Poly [ADP-ribose] polymerase (Parp3), Rattus norvegicus [Q5U2U3]

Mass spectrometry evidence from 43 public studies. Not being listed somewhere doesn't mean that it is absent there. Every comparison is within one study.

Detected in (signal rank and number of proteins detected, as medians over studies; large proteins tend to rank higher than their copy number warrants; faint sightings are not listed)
- primary hepatocytes [no. 490 of 2200 (1 study)]
- cultured neuronal cells [no. 860 of 6300 (1 study)]
- NR8383 cells [no. 1100 of 6000 (1 study)]
- liver microtissues [no. 510 of 880 (1 study)]
- lung [no. 1600 of 7600 (2 studies, 1400 to 1800)]
- PC12 cells [no. 1200 of 3700 (2 studies, 1100 to 1400)]
- bone marrow mesenchymal stromal cells [no. 1800 of 7300 (1 study)]
- biotube graft [no. 850 of 1600 (1 study)]
- neurointermediate lobe of pituitary [no. 1900 of 7400 (2 studies, 1500 to 2300)]
- heart [no. 1600 of 4600 (3 studies, 1600 to 2000)]
- cardiomyocytes [no. 1600 of 4000 (3 studies, 980 to 2100)]
- cardiomyocyte-neuron co-culture [no. 1300 of 2500 (1 study)]
- Sertoli cells [no. 1700 of 4400 (1 study)]
- astrocytes [no. 1600 of 3700 (1 study)]
- left atrium [no. 2200 of 5600 (1 study)]
- kidney [no. 2400 of 6500 (2 studies, 2200 to 2600)]
- left ventricle [no. 2200 of 5400 (1 study)]
- spinal cord [no. 2600 of 7100 (1 study)]
- right ventricle [no. 2300 of 5300 (1 study)]
- right atrium [no. 2400 of 5700 (1 study)]
- submandibular gland [no. 2200 of 4700 (1 study)]
- INS-1E cells [no. 3300 of 10000 (1 study)]
- cardiac fibroblasts [no. 1800 of 2800 (1 study)]
- heart left ventricle [no. 2000 of 3300 (2 studies, 1900 to 2000)]
- liver [no. 2100 of 3700 (5 studies, 1900 to 2800)]
- atrial cardiomyocytes [no. 2400 of 4400 (1 study)]
- glomerulus [no. 3000 of 6200 (1 study)]
- skeletal muscle [no. 2200 of 3400 (1 study)]
- RCS cells [no. 2300 of 3400 (1 study)]
- kidney tubules [no. 3100 of 5900 (1 study)]
- trigeminal ganglion [no. 3000 of 4800 (1 study)]
- R28 cells [no. 2900 of 4200 (1 study)]
- INS-1 cells [no. 3100 of 4600 (1 study)]

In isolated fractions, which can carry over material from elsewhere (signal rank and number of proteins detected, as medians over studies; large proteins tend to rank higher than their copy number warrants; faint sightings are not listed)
- L6 myoblasts, membranes [no. 1700 of 6200 (1 study)]

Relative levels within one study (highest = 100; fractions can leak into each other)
- lung 100, kidney 58, skeletal muscle 57, testis 15
- fractions of INS-1E cells: cytoplasm 100, whole 47, membranes 32, nucleus 20

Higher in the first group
- NHE6 knockout vs wild type [hippocampus of young (1.5-month-old) male rats]: 1.4-fold (n=7)
- NHE6 knockout vs wild type [hippocampus of 8.5-month-old male rats]: 1.6-fold (n=7)
- 3 days of differentiation vs undifferentiated myoblasts [membrane-enriched fraction of rat L6 myoblast cell line differentiated into myotubes]: 1.5-fold (n=3)
- 7-day myotubes vs undifferentiated myoblasts [membrane-enriched fraction of rat L6 myoblast cell line differentiated into myotubes]: 1.7-fold (n=3)
- Tbx18 transduction vs GFP transduction [neonatal rat ventricular myocytes in culture]: 1.3-fold (n=5)

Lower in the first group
- iRucaparib-AP5 vs DMSO [primary neonatal rat cardiomyocytes]: 2.5-fold (n=2)
- iRucaparib-AP6 vs DMSO [primary neonatal rat cardiomyocytes]: 2.4-fold (n=2)

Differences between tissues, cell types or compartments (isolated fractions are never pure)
- defect callus with scaffold vs contralateral bone, non-diabetic rats, 21 days [femoral bone tissue of rats]: 2-fold higher (n=4)
- defect callus with scaffold vs contralateral bone, diabetic rats, 21 days [femoral bone tissue of rats]: 1.6-fold higher (n=4)
- membrane fraction vs total lysate [Rattus norvegicus INS-1E cells]: 1.8-fold lower (n=3)
- nucleus vs total lysate [Rattus norvegicus INS-1E cells]: 2.3-fold lower (n=3)
- lung vs kidney [Rattus norvegicus]: 1.6-fold higher (n=4)
- testis vs kidney [Rattus norvegicus]: 3.7-fold lower (n=4)